Subcellular compartment assignments of proteins in mouse primary cortical neurons by fractionation profiling (1 to 387 of 1550)

Acutely isolated mouse cortical neurons were lysed and separated by differential centrifugation into fractions that enrich different organelles to different degrees. Label-free mass spectrometry measured how each protein is distributed across these fractions. Proteins were then assigned to compartments by matching their distribution profiles to those of known organelle marker proteins with a machine-learning classifier. Each protein is given a single predicted compartment, even though many proteins reside in more than one place.

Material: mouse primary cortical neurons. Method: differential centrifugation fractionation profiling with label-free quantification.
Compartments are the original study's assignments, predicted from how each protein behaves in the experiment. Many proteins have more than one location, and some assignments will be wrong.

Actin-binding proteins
gene	description	note
Aacs	Acetoacetyl-CoA synthetase	
Acaca	Acetyl-CoA carboxylase 1	
Acbd3	Golgi resident protein GCP60	UniProt's location: Golgi and mitochondrion
Actn1	Alpha-actinin-1	
Actn4	Alpha-actinin-4	
Add1	Alpha-adducin	
Add3	Gamma-adducin	
Adprh	ADP-ribosylhydrolase ARH1	
Ahcyl1	S-adenosylhomocysteine hydrolase-like protein 1	
Ahnak	AHNAK nucleoprotein	
Akr1e2	1,5-anhydro-D-fructose reductase	
Akt3	RAC-gamma serine/threonine-protein kinase	
Amot	Angiomotin	UniProt's location: cell junction and tight junction
Ank3	Ankyrin 3, epithelial	
Ap2s1	AP-2 complex subunit sigma	UniProt's location: cell membrane and membrane
Appl1	DCC-interacting protein 13-alpha	
Arf4	ADP-ribosylation factor 4	UniProt's location: Golgi and membrane
Arhgap21	Rho GTPase-activating protein 21	
Arpc1b	Actin-related protein 2/3 complex subunit 1B	
Atox1	Copper transport protein ATOX1	
Birc6	Dual E2 ubiquitin-conjugating enzyme/E3 ubiquitin-protein ligase BIRC6	
Cald1	Caldesmon 1	
Cap1	Adenylyl cyclase-associated protein 1	UniProt's location: cell membrane
Carhsp1	Calcium-regulated heat stable protein 1	
Cbr1	Carbonyl reductase [NADPH] 1	
Ccdc88c	Protein Daple	
Cfl2	Cofilin-2	
Chordc1	Cysteine and histidine-rich domain-containing protein 1	
Clip1	CAP-Gly domain-containing linker protein 1	
Coro1a	Coronin-1A	
Coro1b	Coronin-1B	
Coro1c	Coronin-1C	
Coro2b	Coronin-2B	
Crip2	Cysteine-rich protein 2	
Crk	Adapter molecule crk	
Cryz	Quinone oxidoreductase	
Csrp1	Cysteine and glycine-rich protein 1	UniProt's location: nucleus
Csrp2	Cysteine and glycine-rich protein 2	UniProt's location: nucleus
Cstb	Cystatin-B	
Ctps1	CTP synthase 1	
Dapk1	Death-associated protein kinase 1	
Dbn1	Drebrin	
Dbnl	Drebrin-like protein	
Dctn1	Dynactin subunit 1	
Ddi2	Protein DDI1 homolog 2	
Dis3l2	DIS3-like exonuclease 2	
Dst	Dystonin	
Dstn	Destrin	
Efhd2	EF-hand domain-containing protein D2	UniProt's location: membrane raft
Ensa	Alpha-endosulfine	
Fam107b	Protein FAM107B	
Flii	Protein flightless-1 homolog	
Flna	Filamin-A	
Flnb	Filamin-B	
Flnc	Filamin-C	
Fscn1	Fascin	
Fth1	Ferritin heavy chain	
Ftl1	Ferritin light chain 1	
Gapvd1	GTPase-activating protein and VPS9 domain-containing protein 1	UniProt's location: membrane and endosome
Gars1	Glycine--tRNA ligase	
Glod4	Glyoxalase domain-containing protein 4	UniProt's location: mitochondrion
Glrx3	Glutaredoxin-3	
Gmfb	Glia maturation factor beta	
Gphn	Gephyrin	
Haus6	HAUS augmin-like complex, subunit 6	
Hectd1	E3 ubiquitin-protein ligase HECTD1	
Hspa12a	Heat shock 70 kDa protein 12A	
Idi1	Isopentenyl-diphosphate Delta-isomerase 1	UniProt's location: peroxisome
Ift140	Intraflagellar transport protein 140 homolog	
Ift81	Intraflagellar transport protein 81 homolog	
Kif21a	Kinesin-like protein KIF21A	
Kif21b	Kinesin-like protein KIF21B	
Kif5b	Kinesin-1 heavy chain	
Klc1	Kinesin light chain 1	
Klc4	Kinesin light chain 4	
Klhl9	Kelch-like protein 9	
Lamc1	Laminin subunit gamma-1	UniProt's location: secreted and extracellular space
Lasp1	LIM and SH3 domain protein 1	
Lima1	LIM domain and actin-binding protein 1	
Limch1	LIM and calponin homology domains-containing protein 1	
Limd2	LIM domain-containing protein 2	
Lrrfip2	Leucine-rich repeat flightless-interacting protein 2	
Macf1	Actin cross-linking family 7	
Maged2	Melanoma-associated antigen D1	
Magi1	Membrane-associated guanylate kinase, WW and PDZ domain-containing protein 1	
Map2k2	Dual specificity mitogen-activated protein kinase kinase 2	
Map6	Microtubule-associated protein 6	
Mapk3	Mitogen-activated protein kinase 3	
Mapk8ip3	C-Jun-amino-terminal kinase-interacting protein 3	
Mpp1	55 kDa erythrocyte membrane protein	UniProt's location: cell membrane and cell projection
Mprip	Myosin phosphatase Rho-interacting protein	
Myg1	MYG1 exonuclease	UniProt's location: nucleus and nucleoplasm
Myh10	Myosin-10	UniProt's location: cell projection and lamellipodium
Myh9	Myosin-9	
Myl12b	Myosin regulatory light chain 12B	
Myo6	Unconventional myosin-VI	
Nme2	Nucleoside diphosphate kinase B	
Npepps	Puromycin-sensitive aminopeptidase	
Osbpl9	Oxysterol-binding protein-related protein 9	UniProt's location: late endosome membrane and Golgi
Pals1	Protein PALS1	UniProt's location: Golgi and cell membrane
Pard3	Partitioning defective 3 homolog	
Pcmt1	Protein-L-isoaspartate(D-aspartate) O-methyltransferase	
Pdxdc1	Pyridoxal-dependent decarboxylase domain-containing protein 1	
Pfdn1	Prefoldin subunit 1	
Pgm3	Phosphoacetylglucosamine mutase	
Phpt1	14 kDa phosphohistidine phosphatase	
Pitpna	Phosphatidylinositol transfer protein alpha isoform	
Pitpnb	Phosphatidylinositol transfer protein beta isoform	UniProt's location: Golgi and endoplasmic reticulum
Plcg1	1-phosphatidylinositol 4,5-bisphosphate phosphodiesterase gamma-1	UniProt's location: cell projection and lamellipodium
Ppp1r12a	Protein phosphatase 1 regulatory subunit 12A	
Ppp1r12c	Protein phosphatase 1 regulatory subunit 12C	
Ppp1r18	Phostensin	
Ppp1r7	Protein phosphatase 1 regulatory subunit 7	UniProt's location: nucleus
Ppp1r9a	Neurabin-1	
Ppp1r9b	Neurabin-2	
Ppp5c	Serine/threonine-protein phosphatase 5	
Ppp6c	Serine/threonine-protein phosphatase 6 catalytic subunit	
Ppp6r3	Serine/threonine-protein phosphatase 6 regulatory subunit 3	
Prepl	Prolyl endopeptidase-like	
Prkacb	cAMP-dependent protein kinase catalytic subunit beta	
Ptpa	Serine/threonine-protein phosphatase 2A activator	
Ptpn12	Tyrosine-protein phosphatase non-receptor type 12	
Qdpr	Dihydropteridine reductase	
Rai14	Ankycorbin	
Rap1gds1	Rap1 GTPase-GDP dissociation stimulator 1	
Rnf114	E3 ubiquitin-protein ligase RNF114	
Rnh1	Ribonuclease inhibitor	
Rpia	Ribose-5-phosphate isomerase	
Shb	SH2 domain-containing adapter protein B	
Shtn1	Shootin-1	
Sipa1l2	Signal-induced proliferation-associated 1-like protein 2	
Sirt2	NAD-dependent protein deacetylase sirtuin-2	
Skt	Sickle tail protein	
Slc4a1	Band 3 anion transport protein	UniProt's location: cell membrane and basolateral cell membrane
Sorbs1	Sorbin and SH3 domain-containing protein 1	
Spr	Sepiapterin reductase	
Sptan1	Spectrin alpha chain, non-erythrocytic 1	
Sptbn1	Spectrin beta chain, non-erythrocytic 1	
Sptbn2	Spectrin beta chain	
Tagln2	Transgelin-2	
Tagln3	Transgelin-3	
Tbcd	Tubulin-specific chaperone D	
Tiprl	TIP41-like protein	
Tjp1	Tight junction protein 1	
Tjp2	Tight junction protein 2	UniProt's location: cell junction and adherens junction
Tmod2	Tropomodulin-2	
Tmod3	Tropomodulin-3	
Tp53bp2	Apoptosis-stimulating of p53 protein 2	
Tpm1	Tropomyosin 1, alpha	
Tpm4	Tropomyosin alpha-4 chain	
Triobp	TRIO and F-actin-binding protein	
Ttc1	Tetratricopeptide repeat protein 1	
Ttll12	Tubulin--tyrosine ligase-like protein 12	
Tubb3	Tubulin beta-3 chain	
Tubb4a	Tubulin beta-4A chain	
Twf2	Twinfilin-2	
Uba5	Ubiquitin-like modifier-activating enzyme 5	
Uba6	Ubiquitin-like modifier-activating enzyme 6	
Ube2o	(E3-independent) E2 ubiquitin-conjugating enzyme UBE2O	
Umps	Uridine 5'-monophosphate synthase	
Usp4	Ubiquitin carboxyl-terminal hydrolase 4	
Usp9x	Ubiquitin carboxyl-terminal hydrolase 9X	
Vat1	Synaptic vesicle membrane protein VAT-1 homolog	
Vcl	Vinculin	
Wdr1	WD repeat-containing protein 1	
Wdr19	WD repeat-containing protein 19	
Wdr47	WD repeat-containing protein 47	
Xpnpep1	Xaa-Pro aminopeptidase 1	

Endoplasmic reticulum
symbol	protein	note
Abhd12	Lysophosphatidylserine lipase ABHD12	
Abhd16a	Phosphatidylserine lipase ABHD16A	
Abhd6	Monoacylglycerol lipase ABHD6	UniProt's location: late endosome membrane and lysosome
Acsl3	Fatty acid CoA ligase Acsl3	
Acsl4	Long-chain-fatty-acid--CoA ligase 4	
Adgrb1	Adhesion G protein-coupled receptor B1	UniProt's location: cell membrane and cell projection
Adpgk	ADP-dependent glucokinase	UniProt's location: secreted
Agpat1	1-acyl-sn-glycerol-3-phosphate acyltransferase alpha	
Agpat3	1-acyl-sn-glycerol-3-phosphate acyltransferase gamma	
Agpat4	1-acyl-sn-glycerol-3-phosphate acyltransferase delta	
Agrn	Agrin	UniProt's location: synapse and cell membrane
Akap12	A-kinase anchor protein 12	UniProt's location: cytoplasm and cytoskeleton
Aldh3a2	Aldehyde dehydrogenase family 3 member A2	
Alg2	Alpha-1,3/1,6-mannosyltransferase ALG2	
Alg9	Alpha-1,2-mannosyltransferase ALG9	
Ankle2	Ankyrin repeat and LEM domain-containing protein 2	
Ano10	Anoctamin-10	UniProt's location: cell membrane
Anxa2	Annexin A2	UniProt's location: secreted and extracellular space
Anxa7	Annexin A7	
Apmap	Adipocyte plasma membrane-associated protein	
Arl6ip5	PRA1 family protein 3	
Asph	Aspartyl/asparaginyl beta-hydroxylase	
Atl2	Atlastin-2	
Atl3	Atlastin-3	
Atp13a1	Endoplasmic reticulum transmembrane helix translocase	
Atp2a2	Sarcoplasmic/endoplasmic reticulum calcium ATPase 2	
Atp6ap1	V-type proton ATPase subunit S1	
Atp6v1f	V-type proton ATPase subunit F	UniProt's location: cytoplasmic vesicle and secretory vesicle
Aup1	Lipid droplet-regulating VLDL assembly factor AUP1	
Auts2	Autism susceptibility gene 2 protein homolog	UniProt's location: nucleus and cytoplasm
B3glct	Beta-1,3-glucosyltransferase	
Bag4	BAG family molecular chaperone regulator 4	UniProt's location: cytoplasm
Bag5	BAG family molecular chaperone regulator 5	
Bcap29	B-cell receptor-associated protein 29	
Bcap31	B-cell receptor-associated protein 31	
Bnip1	Vesicle transport protein SEC20	
Bri3bp	BRI3-binding protein	UniProt's location: mitochondrion
Cacnb1	Voltage-dependent L-type calcium channel subunit beta-1	UniProt's location: cell membrane and sarcolemma
Calr	Calreticulin	
Calu	Calumenin	
Camlg	Guided entry of tail-anchored proteins factor CAMLG	
Canx	Calnexin	
Capn2	Calpain-2 catalytic subunit	UniProt's location: cytoplasm and cell membrane
Ccdc134	Coiled-coil domain-containing protein 134	
Ccdc47	PAT complex subunit CCDC47	
Ccnt1	Cyclin-T1	UniProt's location: nucleus
Cdipt	CDP-diacylglycerol--inositol 3-phosphatidyltransferase	
Cdk5rap3	CDK5 regulatory subunit-associated protein 3	
Cdkal1	Threonylcarbamoyladenosine tRNA methylthiotransferase	
Cds2	Phosphatidate cytidylyltransferase 2	
Cfdp1	Craniofacial development protein 1	UniProt's location: chromosome and centromere
Chid1	Chitinase domain-containing protein 1	UniProt's location: secreted and lysosome
Chmp2a	Charged multivesicular body protein 2a	UniProt's location: late endosome membrane and cytoplasm
Chmp2b	Charged multivesicular body protein 2b	UniProt's location: cytoplasm and cytosol
Chp1	Calcineurin B homologous protein 1	
Cisd2	CDGSH iron-sulfur domain-containing protein 2	
Ckap4	Cytoskeleton-associated protein 4	
Clcc1	Chloride channel CLIC-like protein 1	
Clptm1	Putative lipid scramblase CLPTM1	
Clptm1l	Lipid scramblase CLPTM1L	
Cnpy2	Protein canopy homolog 2	
Cnpy3	Protein canopy homolog 3	
Cnpy4	Protein canopy homolog 4	UniProt's location: secreted
Colgalt1	Procollagen galactosyltransferase 1	
Comt	Catechol O-methyltransferase	UniProt's location: cytoplasm and cell membrane
Creld1	Protein disulfide isomerase Creld1	
Creld2	Protein disulfide isomerase Creld2	
Cyb5a	Cytochrome b5	
Cybc1	Cytochrome b-245 chaperone 1	
Cyp20a1	Cytochrome P450 20A1	
Cyp51a1	Lanosterol 14-alpha demethylase	
Dad1	Dolichyl-diphosphooligosaccharide--protein glycosyltransferase subunit DAD1	
Ddost	Dolichyl-diphosphooligosaccharide--protein glycosyltransferase 48 kDa subunit	
Ddrgk1	DDRGK domain-containing protein 1	
Dgke	Diacylglycerol kinase epsilon	
Dhcr7	7-dehydrocholesterol reductase	
Dhrs13	Dehydrogenase/reductase SDR family member 13	UniProt's location: secreted
Dhrs7b	Dehydrogenase/reductase SDR family member 7B	
Dnajb11	DnaJ homolog subfamily B member 11	
Dnajb12	DnaJ homolog subfamily B member 12	
Dnajb6	DnaJ homolog subfamily B member 6	UniProt's location: cytoplasm and perinuclear region
Dnajc10	DnaJ homolog subfamily C member 10	
Dnajc16	DnaJ homolog subfamily C member 16	
Dnajc3	DnaJ homolog subfamily C member 3	
Dnajc7	DnaJ homolog subfamily C member 7	UniProt's location: cytoplasm and nucleus
Dpm1	Dolichol-phosphate mannosyltransferase subunit 1	
Dpy19l1	Protein C-mannosyl-transferase DPY19L1	
Dpy19l3	Protein C-mannosyl-transferase DPY19L3	
Edem3	ER degradation-enhancing alpha-mannosidase-like protein 3	
Eif2ak3	Eukaryotic translation initiation factor 2-alpha kinase 3	
Emc2	ER membrane protein complex subunit 2	
Emc3	ER membrane protein complex subunit 3	
Emc4	ER membrane protein complex subunit 4	
Emc7	Endoplasmic reticulum membrane protein complex subunit 7	
Emc8	ER membrane protein complex subunit 8	
Emd	Emerin	UniProt's location: nucleus
Ergic1	Endoplasmic reticulum-Golgi intermediate compartment protein 1	
Erlec1	Endoplasmic reticulum lectin 1	
Erlin1	Erlin-1	
Erlin2	Erlin-2	
Ermp1	Endoplasmic reticulum metallopeptidase 1	
Ero1a	ERO1-like protein alpha	
Erp29	Endoplasmic reticulum resident protein 29	
Fads1	Acyl-CoA (8-3)-desaturase	
Fads2	Acyl-CoA 6-desaturase	
Fam241b	Protein FAM241B	
Fam50a	Protein FAM50A	UniProt's location: nucleus
Fam8a1	Family with sequence similarity 8, member A1	
Fbxl20	F-box/LRR-repeat protein 20	UniProt's location: cytoplasm
Fdft1	Squalene synthase	
Fkbp10	Peptidyl-prolyl cis-trans isomerase FKBP10	
Fkbp2	Peptidyl-prolyl cis-trans isomerase FKBP2	
Fkbp9	Peptidyl-prolyl cis-trans isomerase FKBP9	
Fndc3a	Fibronectin type-III domain-containing protein 3A	UniProt's location: Golgi
Fut11	GDP-fucose protein O-fucosyltransferase 4	
Gabbr1	Gamma-aminobutyric acid type B receptor subunit 1	UniProt's location: cell membrane and postsynaptic cell membrane
Gde1	Glycerophosphodiester phosphodiesterase 1	UniProt's location: cell membrane and cytoplasmic vesicle membrane
Gdpd1	Lysophospholipase D GDPD1	
Get1	Guided entry of tail-anchored proteins factor 1	
Get3	ATPase GET3	
Gpat4	Glycerol-3-phosphate acyltransferase 4	
Gpkow	G-patch domain and KOW motifs-containing protein	UniProt's location: nucleus
Gpx7	Glutathione peroxidase 7	UniProt's location: secreted
Gramd1a	Protein Aster-A	
Gramd4	GRAM domain-containing protein 4	
Hacd2	Very-long-chain (3R)-3-hydroxyacyl-CoA dehydratase 2	
Hacd3	Very-long-chain (3R)-3-hydroxyacyl-CoA dehydratase 3	
Hexim1	Protein HEXIM1	UniProt's location: nucleus and cytoplasm
Hm13	Signal peptide peptidase	
Hmgcr	3-hydroxy-3-methylglutaryl-coenzyme A reductase	
Hmox2	Heme oxygenase 2	
Hsd17b12	Very-long-chain 3-oxoacyl-CoA reductase	
Hsd17b7	3-keto-steroid reductase/17-beta-hydroxysteroid dehydrogenase 7	
Hsp90b1	Endoplasmin	
Hspa13	Heat shock 70 kDa protein 13	
Hspa5	Endoplasmic reticulum chaperone BiP	
Hyou1	Hypoxia up-regulated protein 1	
Igfbpl1	Insulin-like growth factor-binding protein-like 1	UniProt's location: secreted
Irf2bp2	Interferon regulatory factor 2-binding protein 2	UniProt's location: cytoplasm and nucleus
Itpr1	Inositol 1,4,5-trisphosphate-gated calcium channel ITPR1	
Jagn1	Protein jagunal homolog 1	
Kdsr	3-ketodihydrosphingosine reductase	
Ktn1	Kinectin	
Lamb1	Laminin subunit beta-1	UniProt's location: secreted and extracellular space
Lclat1	Lysocardiolipin acyltransferase 1	
Lemd2	LEM domain-containing protein 2	UniProt's location: nucleus and cytoplasm
Lnpk	Endoplasmic reticulum junction formation protein lunapark	
Lpcat1	Lysophosphatidylcholine acyltransferase 1	
Lpcat3	Lysophospholipid acyltransferase 5	
Lpgat1	Acyl-CoA:lysophosphatidylglycerol acyltransferase 1	
Lrpap1	Alpha-2-macroglobulin receptor-associated protein	
Lrrc59	Leucine-rich repeat-containing protein 59	
Lsg1	Large subunit GTPase 1 homolog	
Lss	Lanosterol synthase	
Maco1	Macoilin	
Manf	Mesencephalic astrocyte-derived neurotrophic factor	
Mboat2	Membrane-bound glycerophospholipid O-acyltransferase 2	
Mboat7	Membrane-bound acylglycerophosphatidylinositol O-acyltransferase MBOAT7	
Mesd	LRP chaperone MESD	
Mettl3	N(6)-adenosine-methyltransferase catalytic subunit METTL3	UniProt's location: nucleus and cytoplasm
Mia2	Melanoma inhibitory activity protein 2	
Mia3	Transport and Golgi organization protein 1 homolog	
Mlec	Malectin	
Mogs	Mannosyl-oligosaccharide glucosidase	
Mospd2	Motile sperm domain-containing protein 2	
Msmo1	Methylsterol monooxygenase 1	
Mtdh	Protein LYRIC	
Mydgf	Myeloid-derived growth factor	
Nampt	Nicotinamide phosphoribosyltransferase	UniProt's location: nucleus and cytoplasm
Nbas	Neuroblastoma amplified sequence	
Ncln	BOS complex subunit NCLN	
Nenf	Neudesin	
Nfxl1	Nuclear transcription factor, X-box binding-like 1	
Nomo1	BOS complex subunit NOMO1	
Nsdhl	Sterol-4-alpha-carboxylate 3-dehydrogenase, decarboxylating	
Nsg1	Neuronal vesicle trafficking-associated protein 1	
Nsg2	Neuronal vesicle trafficking-associated protein 2	
Odr4	Protein odr-4 homolog	
Ormdl2	ORM1-like protein 2	
Os9	Protein OS-9	
Osbpl8	Oxysterol-binding protein-related protein 8	
P4hb	Protein disulfide-isomerase	
Pcyox1	Prenylcysteine oxidase 1	UniProt's location: lysosome
Pcyox1l	Prenylcysteine oxidase 1-like	UniProt's location: secreted
Pdia3	Protein disulfide-isomerase A3	
Pdia4	Protein disulfide-isomerase A4	
Pdia5	Protein disulfide-isomerase A5	
Pdia6	Protein disulfide-isomerase A6	
Pdlim5	PDZ and LIM domain protein 5	UniProt's location: postsynaptic density and presynapse
Pgap1	GPI inositol-deacylase	
Pgrmc1	Membrane-associated progesterone receptor component 1	
Pgrmc2	Membrane-associated progesterone receptor component 2	
Pigk	GPI-anchor transamidase	
Pigs	GPI-anchor transamidase component PIGS	
Pigt	GPI-anchor transamidase component PIGT	
Pigx	GPI alpha-1,4-mannosyltransferase I, stabilizing subunit	
Pitpnm2	Membrane-associated phosphatidylinositol transfer protein 2	UniProt's location: endomembrane system and cytoplasm
Pkn1	Serine/threonine-protein kinase N1	UniProt's location: cytoplasm and nucleus
Plod1	Procollagen-lysine,2-oxoglutarate 5-dioxygenase 1	
Plod3	Multifunctional procollagen lysine hydroxylase and glycosyltransferase LH3	
Pofut1	GDP-fucose protein O-fucosyltransferase 1	
Poglut1	Protein O-glucosyltransferase 1	
Poglut2	Protein O-glucosyltransferase 2	
Pon2	Serum paraoxonase/arylesterase 2	
Por	NADPH--cytochrome P450 reductase	
Ppib	Peptidyl-prolyl cis-trans isomerase B	
Ppic	Peptidyl-prolyl cis-trans isomerase C	UniProt's location: cytoplasm
Praf2	PRA1 family protein 2	UniProt's location: endosome membrane
Prdx4	Peroxiredoxin-4	
Preb	Guanine nucleotide-exchange factor SEC12	
Prpf18	Pre-mRNA-splicing factor 18	UniProt's location: nucleus
Ptpn1	Tyrosine-protein phosphatase non-receptor type 1	
Ptprz1	Receptor-type tyrosine-protein phosphatase zeta	UniProt's location: cell membrane and secreted
Rab33b	Ras-related protein Rab-33B	UniProt's location: Golgi and preautophagosomal structure membrane
Rab7a	Ras-related protein Rab-7a	UniProt's location: cytoplasmic vesicle and phagosome membrane
Rab9a	Ras-related protein Rab-9A	
Rabl3	Rab-like protein 3	
Ranbp3	Ran-binding protein 3	UniProt's location: cytoplasm and nucleus
Rapgef1	CRK SH3-binding GNRP	

The mitochondrial, nuclear, ER, ER–Golgi intermediate and plasma membrane groups hold many expected members, such as mitochondrial tRNA synthetases and respiratory chain subunits, Nup155, the signal peptidase subunit Spcs3, Tmed4 and Surf4, and neuronal surface proteins like Nrcam and Epha5. The group labelled actin-binding proteins is defined by how proteins sediment, not by what they bind. It also takes in cytoskeletal and large cytosolic proteins such as Tubb3 and Ift140, and some unrelated enzymes such as Aacs.